Title: Proteins detected in cultured Klebsiella pneumoniae clinical isolates [1-183 of 734]

Klebsiella pneumoniae isolates recovered from patient specimens were grown in culture, and their proteins were digested with trypsin and identified by shotgun mass spectrometry. The isolates included both producers and non-producers of extended-spectrum beta-lactamases (ESBLs), enzymes that let the bacterium break down penicillins and most cephalosporins. Here all isolates are pooled to show what a typical cell contains.

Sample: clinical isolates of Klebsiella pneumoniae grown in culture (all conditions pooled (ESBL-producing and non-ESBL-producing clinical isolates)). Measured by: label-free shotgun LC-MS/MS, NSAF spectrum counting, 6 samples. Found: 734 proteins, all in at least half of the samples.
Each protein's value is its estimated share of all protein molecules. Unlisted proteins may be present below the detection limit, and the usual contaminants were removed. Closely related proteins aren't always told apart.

rpsQ, 30S ribosomal protein S17 (A0A095A070_KLEAE) [A0A095A070]: 1.2%
rpmF, 50S ribosomal protein L32 (A0A087FQL1_KLEVA) [A0A087FQL1]: 1.2%
hfq, RNA-binding protein Hfq (A0A087FTJ6_KLEVA) [A0A087FTJ6]: 1.2%
W1HVQ3, SSU ribosomal protein S19p (S15e) (W1HVQ3_KLEPN): 1.1%
rpsR, 30S ribosomal protein S18 (A0A087FSP1_KLEVA) [A0A087FSP1]: 0.84%
rpmB, 50S ribosomal protein L28 (A0A0E1C6S3_KLEPN) [A0A0E1C6S3]: 0.83%
rplL, 50S ribosomal protein L7/L12 (A0A087FLA8_KLEVA) [A0A087FLA8]: 0.79%, detected in 5 of 6
rpsP, 30S ribosomal protein S16 (A0A060VE22_KLEPN) [A0A060VE22]: 0.76%
rpmH, 50S ribosomal protein L34 (A0A0E1CLW9_KLEPN) [A0A0E1CLW9]: 0.74%
yqjD, YqjD protein (A0A060VK15_KLEPN) [A0A060VK15]: 0.74%
rpsM, 30S ribosomal protein S13 (A0A087FK18_KLEVA) [A0A087FK18]: 0.72%
ydfZ, YdfZ protein (A0A060VNL7_KLEPN) [A0A060VNL7]: 0.7%
ompX_1, Outer membrane protein X (A0A168S900_KLEOX) [A0A168S900]: 0.69%
ompX, OmpX protein (A0A060VG33_KLEPN) [A0A060VG33]: 0.66%
secB, Protein-export protein SecB (A0A087FLP4_KLEVA) [A0A087FLP4]: 0.66%
dps, DNA protection during starvation protein (A0A087FSX8_KLEVA) [A0A087FSX8]: 0.66%
groS, 10 kDa chaperonin (A0A087FTN3_KLEVA) [A0A087FTN3]: 0.65%
rplX, 50S ribosomal protein L24 (A0A0B5IJ97_RAOOR) [A0A0B5IJ97]: 0.65%
rpmC, 50S ribosomal protein L29 (A0A087FK31_KLEVA) [A0A087FK31]: 0.64%
zapB, Cell division protein ZapB (A0A081LYZ7_KLEPN) [A0A081LYZ7]: 0.63%
yfiD, Autonomous glycyl radical cofactor (A0A087FK81_KLEVA) [A0A087FK81]: 0.62%
yjgD, Regulator of ribonuclease activity B (A0A087FSI3_KLEVA) [A0A087FSI3]: 0.61%, detected in 5 of 6
sra, 30S ribosomal subunit protein S22 (A0A087FM15_KLEVA) [A0A087FM15]: 0.61%, detected in 5 of 6
rplQ, 50S ribosomal protein L17 (A0A087FK14_KLEVA) [A0A087FK14]: 0.6%
rpsL, 30S ribosomal protein S12 (A0A087FT88_KLEVA) [A0A087FT88]: 0.59%
rplX, 50S ribosomal protein L24 (A0A087FK28_KLEVA) [A0A087FK28]: 0.57%
yccJ, YccJ protein (A0A0W8AT49_KLEPN) [A0A0W8AT49]: 0.56%
rplI, 50S ribosomal protein L9 (A0A0E1CKI4_KLEPN) [A0A0E1CKI4]: 0.55%
KPNJ1_04968, Translation initiation inhibitor (A0A0E1CQE6_KLEPN) [A0A0E1CQE6]: 0.53%
rplL, 50S ribosomal protein L7/L12 (A0A0D1MIZ4_KLEAE) [A0A0D1MIZ4]: 0.53%
trxA, Thioredoxin (A0A086I817_KLEPN) [A0A086I817]: 0.53%
rpmE, 50S ribosomal protein L31 (A0A094XMB7_KLEAE) [A0A094XMB7]: 0.52%
rpsG, 30S ribosomal protein S7 (A0A0B2IFZ2_KLEAE) [A0A0B2IFZ2]: 0.51%
grcA, Autonomous glycyl radical cofactor (A0A0C7KIR4_KLEPN) [A0A0C7KIR4]: 0.5%, detected in 5 of 6
rpmA, 50S ribosomal protein L27 (A0A085DID6_KLEPN) [A0A085DID6]: 0.5%
rpsG, 30S ribosomal protein S7 (A0A0E1CC51_KLEPN) [A0A0E1CC51]: 0.5%
rplF, 50S ribosomal protein L6 (A0A0E1C7M0_KLEPN) [A0A0E1C7M0]: 0.5%
cspE, Cold shock-like protein CspE (A0A086IKP5_KLEPN) [A0A086IKP5]: 0.49%, detected in 4 of 6
rplV, 50S ribosomal protein L22 (A0A087FK34_KLEVA) [A0A087FK34]: 0.49%
rplS, 50S ribosomal protein L19 (A0A087FS23_KLEVA) [A0A087FS23]: 0.48%
grxC, Glutaredoxin (A0A087FLP5_KLEVA) [A0A087FLP5]: 0.48%
AGG09_07180, Uncharacterized protein [A0A086IBF2]: 0.47%
hns, DNA-binding protein (A0A087FPY4_KLEVA) [A0A087FPY4]: 0.46%
rplO, 50S ribosomal protein L15 (A0A087FK20_KLEVA) [A0A087FK20]: 0.45%
rpsK, 30S ribosomal protein S11 (A0A038CPF4_RAOOR) [A0A038CPF4]: 0.44%
rplY, 50S ribosomal protein L25 (A0A0C7KBA6_KLEPN) [A0A0C7KBA6]: 0.43%
TE10_16050, Cold-shock protein (A0A0B5IYD2_RAOOR) [A0A0B5IYD2]: 0.43%
B1727_23630, Lipoprotein [A0A0G3N0Y9]: 0.43%, detected in 5 of 6
ybaY, Glycoprotein-polysaccharide metabolism protein (A0A087FUG9_KLEVA) [A0A087FUG9]: 0.41%, detected in 5 of 6
rplB, 50S ribosomal protein L2 (A0A087FK36_KLEVA) [A0A087FK36]: 0.4%
TE10_04625, Cytochrome b562 (A0A0B5IBN0_RAOOR) [A0A0B5IBN0]: 0.4%
KPNJ1_01716, Outer membrane protein C (A0A0E1CB88_KLEPN) [A0A0E1CB88]: 0.39%, detected in 5 of 6
lpp, Murein lipoprotein (A0A087FLU7_KLEVA) [A0A087FLU7]: 0.39%, detected in 5 of 6
rplE, 50S ribosomal protein L5 (A0A0D1KDG0_KLEAE) [A0A0D1KDG0]: 0.39%
rpsF, 30S ribosomal protein S6 (A0A0E1CKM9_KLEPN) [A0A0E1CKM9]: 0.39%
rplK, 50S ribosomal protein L11 (A0A087FLB2_KLEVA) [A0A087FLB2]: 0.39%
TE10_24210, Quinol monooxygenase (A0A0B5IR04_RAOOR) [A0A0B5IR04]: 0.38%
tufA, Elongation factor Tu (A0A0B7GDC0_KLEVA) [A0A0B7GDC0]: 0.38%
yhbH, Sigma-54 modulation protein (A0A060VHP6_KLEPN) [A0A060VHP6]: 0.38%
ndk, Nucleoside diphosphate kinase (A0A0A5RIB8_KLEPN) [A0A0A5RIB8]: 0.38%
rplJ, 50S ribosomal protein L10 (A0A094XU09_KLEAE) [A0A094XU09]: 0.37%
rplT, 50S ribosomal protein L20 (A0A087FQ16_KLEVA) [A0A087FQ16]: 0.37%
atpH, ATP synthase subunit delta (A0A0D5X127_9ENTR) [A0A0D5X127]: 0.37%
KVR801_420007, Molecular chaperone (Small heat shock protein) (A0A0B7GF00_KLEVA) [A0A0B7GF00]: 0.37%, detected in 5 of 6
tpx, Thiol peroxidase (A0A0E1CJT5_KLEPN) [A0A0E1CJT5]: 0.36%
rplM, 50S ribosomal protein L13 (A0A060VQN7_KLEPN) [A0A060VQN7]: 0.36%
wrbA, NAD(P)H dehydrogenase (quinone) (A0A145TZ54_KLEAE) [A0A145TZ54]: 0.36%
ribE, 6,7-dimethyl-8-ribityllumazine synthase (A0A087FUL5_KLEVA) [A0A087FUL5]: 0.36%
CWM98_09130, DUF1471 domain-containing protein (A0A087FU90_KLEVA) [A0A087FU90]: 0.35%
hiuH, 5-hydroxyisourate hydrolase (A0A0B7GCV2_KLEVA) [A0A0B7GCV2]: 0.35%, detected in 5 of 6
rmf, Ribosome modulation factor (A0A0E1CKU9_KLEPN) [A0A0E1CKU9]: 0.35%, detected in 4 of 6
osmC, OsmC family peroxiredoxin (A0A087FM28_KLEVA) [A0A087FM28]: 0.35%
cspA, Major cold shock protein [Q46664]: 0.34%, detected in 5 of 6
rplE, 50S ribosomal protein L5 (A0A087FK27_KLEVA) [A0A087FK27]: 0.33%
hdeB, Acid stress chaperone HdeB (A6TE95_KLEP7) [A6TE95]: 0.33%
slyB, Outer membrane lipoprotein SlyB (A0A087FIA8_KLEVA) [A0A087FIA8]: 0.33%
rplD, 50S ribosomal protein L4 (A0A087FK38_KLEVA) [A0A087FK38]: 0.33%
hns, DNA-binding protein (A0A169Y662_KLEOX) [A0A169Y662]: 0.32%, detected in 5 of 6
yfdX, YfdX protein (A0A060VRY6_KLEPN) [A0A060VRY6]: 0.32%
rpoZ, DNA-directed RNA polymerase subunit omega (A0A087FKV7_KLEVA) [A0A087FKV7]: 0.31%
AGG09_17810, Membrane fusogenic activity (A0A0W8AWA4_KLEPN) [A0A0W8AWA4]: 0.31%
ykfE, YkfE protein (A0A060VFR5_KLEPN) [A0A060VFR5]: 0.31%
rpsE, 30S ribosomal protein S5 (A0A095A082_KLEAE) [A0A095A082]: 0.31%
KPNJ1_01242, ElaB protein (A0A0E1CEK5_KLEPN) [A0A0E1CEK5]: 0.31%
chbA_3, N,N'-diacetylchitobiose-specific phosphotransferase enzyme IIA component (A0A060VD99_KLEPN) [A0A060VD99]: 0.3%
rplU, 50S ribosomal protein L21 (A0A087FVY0_KLEVA) [A0A087FVY0]: 0.29%
fbaA, FbaA protein (A0A060VKD4_KLEPN) [A0A060VKD4]: 0.29%
acoB, Acetoin:2,6-dichlorophenolindophenol oxidoreductase subunit beta (A0A0C7KHR1_KLEPN) [A0A0C7KHR1]: 0.29%, detected in 5 of 6
lsrG, (4S)-4-hydroxy-5-phosphonooxypentane-2,3-dione isomerase (A0A060VJU7_KLEPN) [A0A060VJU7]: 0.29%
gpt, Xanthine phosphoribosyltransferase (A0A087FM99_KLEVA) [A0A087FM99]: 0.29%
rplJ, 50S ribosomal protein L10 (A0A0B5INM4_RAOOR) [A0A0B5INM4]: 0.29%
KPNJ1_05534, Uncharacterized protein (A0A0E1CS31_KLEPN) [A0A0E1CS31]: 0.29%, detected in 5 of 6
rpsH, 30S ribosomal protein S8 (A0A087FK25_KLEVA) [A0A087FK25]: 0.29%
rplA, 50S ribosomal protein L1 (A0A060VD91_KLEPN) [A0A060VD91]: 0.29%
hlpA, Chaperone Skp (A0A060VDA9_KLEPN) [A0A060VDA9]: 0.29%
AGG09_01925, Ferrous iron transporter B (A0A081INN3_KLEPN) [A0A081INN3]: 0.29%, detected in 5 of 6
rpsB, 30S ribosomal protein S2 (A0A0E1CJ91_KLEPN) [A0A0E1CJ91]: 0.28%
ompA, OmpA protein (A0A060VGE1_KLEPN) [A0A060VGE1]: 0.28%
uspG, UspG protein (A0A060VFN5_KLEPN) [A0A060VFN5]: 0.28%
SK89_00939, Lipoprotein (A0A0J2G9C7_KLEOX) [A0A0J2G9C7]: 0.28%
ftn, Ferritin (A0A087FNE8_KLEVA) [A0A087FNE8]: 0.28%
AGG09_16665, ClpXP protease specificity-enhancing factor (A0A085DIA4_KLEPN) [A0A085DIA4]: 0.28%, detected in 5 of 6
hiuH, 5-hydroxyisourate hydrolase (A0A060VMH4_KLEPN) [A0A060VMH4]: 0.28%, detected in 4 of 6
KPHS_02830, Single-stranded DNA-binding protein (A0A0H3GL04_KLEPH) [A0A0H3GL04]: 0.28%
ompW, Outer membrane protein OmpW (A0A080SLV0_KLEPN) [A0A080SLV0]: 0.26%
rpsI, 30S ribosomal protein S9 (A0A087FW13_KLEVA) [A0A087FW13]: 0.26%
thiE, Thiamine-phosphate synthase (A0A060VI27_KLEPN) [A0A060VI27]: 0.26%
crr, Glucose-specific enzyme IIA component of PTS (A0A087FQG3_KLEVA) [A0A087FQG3]: 0.26%
KPNJ1_02014, Ferritin (A0A0E1CC59_KLEPN) [A0A0E1CC59]: 0.26%
efp, Elongation factor P (A0A087FTM0_KLEVA) [A0A087FTM0]: 0.25%, detected in 5 of 6
tpx, Thiol peroxidase (A0A087FHR8_KLEVA) [A0A087FHR8]: 0.25%
osmE, DNA-binding transcriptional activator (A0A087FQR7_KLEVA) [A0A087FQR7]: 0.25%
yifE, DUF413 domain-containing protein (A0A087FR50_KLEVA) [A0A087FR50]: 0.25%, detected in 5 of 6
dksA, RNA polymerase-binding transcription factor DksA (A0A0D5WQP7_9ENTR) [A0A0D5WQP7]: 0.25%
ynaF, Uncharacterized protein (A6T8F5_KLEP7) [A6T8F5]: 0.24%
rpsB, 30S ribosomal protein S2 (A0A087FUP2_KLEVA) [A0A087FUP2]: 0.24%
luxS, S-ribosylhomocysteine lyase (A0A094ZEX1_KLEAE) [A0A094ZEX1]: 0.24%
hinT, Histidine triad nucleotide-binding protein (A0A087FQM4_KLEVA) [A0A087FQM4]: 0.24%, detected in 4 of 6
KPNJ1_01810, Fructose-bisphosphate aldolase (A0A0E1CC44_KLEPN) [A0A0E1CC44]: 0.23%
AM345_23865, Bacterioferritin (A0A094XNG3_KLEAE) [A0A094XNG3]: 0.23%
HMPREF9694_01204, KHG/KDPG aldolase (H3MZ08_9ENTR) [H3MZ08]: 0.23%, detected in 5 of 6
atpF, ATP synthase subunit b (A0A087FRL2_KLEVA) [A0A087FRL2]: 0.23%, detected in 5 of 6
gst, Glutathione S-transferase (A0A060VHB5_KLEPN) [A0A060VHB5]: 0.23%
tsf, Elongation factor Ts (A0A060VDE1_KLEPN) [A0A060VDE1]: 0.23%
atpC, ATP synthase epsilon chain (A0A087FRL7_KLEVA) [A0A087FRL7]: 0.23%
uspA, Universal stress protein (A0A087FTZ6_KLEVA) [A0A087FTZ6]: 0.23%
B4U21_12285, Heat-shock protein (A0A060VHY8_KLEPN) [A0A060VHY8]: 0.23%
minE, Cell division topological specificity factor (A0A087FRX4_KLEVA) [A0A087FRX4]: 0.22%
atpH, ATP synthase subunit delta (A0A087FRL3_KLEVA) [A0A087FRL3]: 0.22%
W1DXA4, Corresponds to STY2919 from Accession AL513382: Salmonella typhi CT18 (W1DXA4_KLEPN): 0.22%, detected in 5 of 6
BCB67_05970, LysM domain/BON superfamily protein (A0A0C7KDM9_KLEPN) [A0A0C7KDM9]: 0.22%
accB, Biotin carboxyl carrier protein of acetyl-CoA carboxylase (A0A087FW48_KLEVA) [A0A087FW48]: 0.22%
W1E643, 6-phosphogluconate dehydrogenase, decarboxylating (W1E643_KLEPN): 0.22%, detected in 4 of 6
tuf, Elongation factor Tu (A0A1S9BM70_KLEPN) [A0A1S9BM70]: 0.21%
chbB, N,N'-diacetylchitobiose-specific enzyme IIB component of PTS (A0A087FLA3_KLEVA) [A0A087FLA3]: 0.21%
rpmE, 50S ribosomal protein L31 (A0A0E1CRM5_KLEPN) [A0A0E1CRM5]: 0.21%, detected in 5 of 6
nfuA, Fe/S biogenesis protein NfuA (A0A087FT34_KLEVA) [A0A087FT34]: 0.21%
atpA, ATP synthase subunit alpha (A0A087FRL4_KLEVA) [A0A087FRL4]: 0.21%
infC, Translation initiation factor IF-3 (A0A099PNQ0_KLEPN) [A0A099PNQ0]: 0.2%
gpmA, 2,3-bisphosphoglycerate-dependent phosphoglycerate mutase (A0A060VFI4_KLEPN) [A0A060VFI4]: 0.2%
rplC, 50S ribosomal protein L3 (A0A087FK39_KLEVA) [A0A087FK39]: 0.2%, detected in 5 of 6
ppa, Inorganic pyrophosphatase (A0A060VJ94_KLEPN) [A0A060VJ94]: 0.2%, detected in 5 of 6
VW41_21760, Bacterioferritin (A0A0D5WZF4_9ENTR) [A0A0D5WZF4]: 0.19%
KPNJ1_05434, Thiol:disulfide interchange protein (A0A0E1CLP1_KLEPN) [A0A0E1CLP1]: 0.19%
icdA, Isocitrate dehydrogenase [A0A060VGV0]: 0.19%
KPNJ1_01577, Cysteine synthase (A0A0E1CFJ8_KLEPN) [A0A0E1CFJ8]: 0.19%
sspA, Stringent starvation protein A (A0A087FW12_KLEVA) [A0A087FW12]: 0.19%
yggX, Probable Fe(2+)-trafficking protein (A0A087FKQ1_KLEVA) [A0A087FKQ1]: 0.19%
chbB, N,N'-diacetylchitobiose-specific enzyme IIB component of PTS (A0A0B7G7H4_KLEVA) [A0A0B7G7H4]: 0.18%
yajC, YajC protein (A0A060VLE9_KLEPN) [A0A060VLE9]: 0.18%
sodA, Superoxide dismutase (A0A181Y5X5_KLEOX) [A0A181Y5X5]: 0.18%
clpP, ATP-dependent Clp protease proteolytic subunit (A0A087FUI4_KLEVA) [A0A087FUI4]: 0.18%
sdhB, Succinate dehydrogenase iron-sulfur subunit (A0A0D5WRA4_9ENTR) [A0A0D5WRA4]: 0.18%
slyA, Transcriptional regulator SlyA (A0A060VPC0_KLEPN) [A0A060VPC0]: 0.18%
mdh, Malate dehydrogenase (A0A087FW28_KLEVA) [A0A087FW28]: 0.18%
tpiA, Triosephosphate isomerase (A0A087FKU9_KLEVA) [A0A087FKU9]: 0.18%
yeeX [A0A181WMW2]: 0.18%, detected in 4 of 6
NCTC9617_05188, UPF0325 protein NCTC9617_05188 [A0A060VDE4]: 0.18%
upp, Uracil phosphoribosyltransferase (A0A087FSB5_KLEVA) [A0A087FSB5]: 0.18%, detected in 5 of 6
sodF, Superoxide dismutase (A0A060VHD2_KLEPN) [A0A060VHD2]: 0.18%
yoaF, YoaF protein (A0A060VGX0_KLEPN) [A0A060VGX0]: 0.18%, detected in 4 of 6
adk, Adenylate kinase (A0A0B5IHS4_RAOOR) [A0A0B5IHS4]: 0.18%
AGG09_26295, DUF406 domain-containing protein (A0A081M588_KLEPN) [A0A081M588]: 0.18%
TE10_12160, Acid phosphatase (A0A0B5IWE4_RAOOR) [A0A0B5IWE4]: 0.17%
gloA, Lactoylglutathione lyase (A0A087FI99_KLEVA) [A0A087FI99]: 0.17%, detected in 5 of 6
infC, Translation initiation factor IF-3 (A0A094XK06_KLEAE) [A0A094XK06]: 0.17%
KPNJ1_04367, Shikimate kinase (A0A0E1CNJ6_KLEPN) [A0A0E1CNJ6]: 0.17%, detected in 3 of 6
galK, Galactokinase (A0A086ID61_KLEPN) [A0A086ID61]: 0.17%, detected in 5 of 6
malM, MalM protein (A0A060VJ78_KLEPN) [A0A060VJ78]: 0.17%
ahpC, Alkyl hydroperoxide reductase, C22 subunit (A0A087FNR9_KLEVA) [A0A087FNR9]: 0.17%
AGG09_14130, NAD(P)H-dependent oxidoreductase (A0A080T0K7_KLEPN) [A0A080T0K7]: 0.17%, detected in 5 of 6
fur, Ferric uptake regulation protein (A0A087FKS4_KLEVA) [A0A087FKS4]: 0.17%
yihD, YihD protein (A0A060VLK7_KLEPN) [A0A060VLK7]: 0.17%
ydhD, Glutaredoxin (A0A087FI97_KLEVA) [A0A087FI97]: 0.17%
acoA, Acetoin:2,6-dichlorophenolindophenol oxidoreductase subunit alpha (A0A0C7K929_KLEPN) [A0A0C7K929]: 0.17%, detected in 5 of 6
eno, Enolase (A0A060VEA4_KLEPN) [A0A060VEA4]: 0.17%
cchA, Ethanolamine utilization microcompartment protein EutM (A0A087FJZ0_KLEVA) [A0A087FJZ0]: 0.16%, detected in 5 of 6
sucD, Succinate--CoA ligase [A0A087FKI4]: 0.16%
cspD, CspD protein (A0A060VGB7_KLEPN) [A0A060VGB7]: 0.16%
VW41_15430, Membrane protein (A0A0D5WW53_9ENTR) [A0A0D5WW53]: 0.16%, detected in 5 of 6
purC, Phosphoribosylaminoimidazole-succinocarboxamide synthase (A0A087FSA4_KLEVA) [A0A087FSA4]: 0.16%
nusG, Transcription termination/antitermination protein NusG (A0A060VI44_KLEPN) [A0A060VI44]: 0.16%
yccU, Uncharacterized protein (A6T758_KLEP7) [A6T758]: 0.16%, detected in 5 of 6

Ribosomal proteins of both subunits dominate the top ranks, along with the RNA chaperone Hfq, the nucleoid proteins H-NS and Dps, the co-chaperonin GroS, thioredoxin and cold-shock proteins, as expected for actively growing enterobacteria. Many matches are named after entries from close relatives such as Klebsiella variicola, Klebsiella aerogenes or Raoultella, because the search database held near-identical sequences from related genomes, and these should be read as the K. pneumoniae proteins. Spectrum counts scaled by protein length tend to favour small proteins, which helps explain why short ribosomal proteins outrank larger abundant enzymes.